## SAR1 (Small COPII coat GTPase SAR1), Candida albicans

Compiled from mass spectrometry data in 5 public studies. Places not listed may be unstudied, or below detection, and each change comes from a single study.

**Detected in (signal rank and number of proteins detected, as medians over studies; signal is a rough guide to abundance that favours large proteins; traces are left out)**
- cultured cells	#380 of 3600 (3 studies, 370 to 460)
- bone marrow-derived macrophages (Mus musculus with Candida albicans)	#1400 of 9300 (1 study)

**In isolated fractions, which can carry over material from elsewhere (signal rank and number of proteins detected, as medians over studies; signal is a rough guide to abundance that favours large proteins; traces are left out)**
- cultured cells, mitochondria	#310 of 2000 (1 study)

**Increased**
- YNB-NAG vs YNB minimal medium, in Candida albicans SC5314 cells: 1.5x (n=4)